EGM_14401 General vesicular transport factor p115 in Macaca fascicularis

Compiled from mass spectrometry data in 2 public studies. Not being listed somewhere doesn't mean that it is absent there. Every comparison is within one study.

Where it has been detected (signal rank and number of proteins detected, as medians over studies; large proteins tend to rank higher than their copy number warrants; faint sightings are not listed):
- cerebral cortex — rank 600 of 5300 (1 study)
- spinal cord — rank 710 of 5200 (1 study)
- liver — rank 990 of 4300 (1 study)